Cpeb1 – Cytoplasmic polyadenylation element-binding protein 1, Mus musculus

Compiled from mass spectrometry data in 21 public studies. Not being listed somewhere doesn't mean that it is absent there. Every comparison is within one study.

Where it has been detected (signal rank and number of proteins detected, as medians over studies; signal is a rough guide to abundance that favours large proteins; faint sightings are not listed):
• germinal vesicle oocytes — no. 180 of 3800 (2 studies, 170 to 190)
• full-grown oocytes — no. 230 of 3200 (2 studies, 120 to 340)
• oocytes — no. 340 of 2800 (6 studies, 130 to 840)
• mini-oocytes — no. 590 of 6000 (1 study)
• MII oocytes — no. 1000 of 2300 (3 studies, 130 to 3100)
• MIN6 cells — no. 2400 of 8300 (1 study)
• spermatocytes — no. 2700 of 7000 (1 study)
• late 1-cell embryo — no. 2700 of 5200 (2 studies, 2400 to 3000)
• ovary — no. 4900 of 7900 (1 study)
• testis — no. 6000 of 8600 (1 study)

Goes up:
• cycloheximide (12 h) vs untreated (12 h) [cultured early preimplantation embryos of mice]: 2.6× (n=2)
• postnatal day 5 vs day 2 [oocytes isolated from mouse ovaries]: 5.3× (n=6)

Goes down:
• blastocyst vs full-grown oocyte [blastocysts from C57BL/6J female x PWK/PhJ male mice, cultured in vitro from 8-cell embryos vs full-grown oocytes of C57BL/6J female mice]: quantified only in Full-grown oocyte (n=2)
• 4F mini-oocytes (day 21) vs in vivo fully grown oocytes [oocyte-like cells (mini-oocytes) induced in culture from mouse embryonic stem cells vs fully grown oocytes collected from ovaries of mice]: 2.1× (n=3)
• 8F mini-oocytes (day 21) vs in vivo fully grown oocytes [oocyte-like cells (mini-oocytes) induced in culture from mouse embryonic stem cells vs fully grown oocytes collected from ovaries of mice]: 2.3× (n=3)
• metaphase I vs germinal vesicle stage [fully grown oocytes of adult mice]: 6.6× (n=2)
• 24 h 2D culture of primary hepatocytes vs whole liver [primary hepatocytes isolated from liver of adult male C57BL/6NTac mice and 2D-cultured vs liver of adult male C57BL/6NTac mice]: quantified only in Liver (n=8)
• zygotene vs leptotene spermatocytes [sorted male germ cells from mouse testis]: 2.6× (n=3)
• early diplotene vs late pachytene spermatocytes [sorted male germ cells from mouse testis]: quantified only in Late pachytene (n=3)

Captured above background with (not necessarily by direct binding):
• UV cross-linked vs non-cross-linked, wild type [RNA-bound peptides from brain cells of 12-week-old wild-type and R6/2 Huntington's disease model mice]: quantified only in WT UV (n=5)
• UV cross-linked vs non-cross-linked, R6/2 model [RNA-bound peptides from brain cells of 12-week-old wild-type and R6/2 Huntington's disease model mice]: quantified only in HD UV (n=5)
• anti-mVenus IP of CPEB1-mVenus vs IgG control IP [immunoprecipitates from mouse C2C12 myoblasts transfected with CPEB1-mVenus]: quantified only in WT CPEB1 IP (n=2)
• anti-mVenus IP of CPEB1 (T171A, S177A)-mVenus vs IgG control IP [immunoprecipitates from mouse C2C12 myoblasts transfected with CPEB1 (T171A, S177A)-mVenus]: quantified only in Mutant CPEB1 IP (n=2)
• PSD95 intrabody-TurboID vs control TurboID, wild-type mice, 1 month [biotinylated proteins captured from hippocampal CA1 pyramidal neurons of mice]: 2.9× (n=4)
• PSD95 intrabody-TurboID vs control TurboID, AppNL-G-F mice, 1 month [biotinylated proteins captured from hippocampal CA1 pyramidal neurons of mice]: 3.6× (n=4)
• PSD95 intrabody-TurboID vs control TurboID, wild-type mice, 6 months [biotinylated proteins captured from hippocampal CA1 pyramidal neurons of mice]: 3.7× (n=4)
• PSD95 intrabody-TurboID vs control TurboID, AppNL-G-F mice, 6 months [biotinylated proteins captured from hippocampal CA1 pyramidal neurons of mice]: 3.4× (n=4); this study has 4 more such comparisons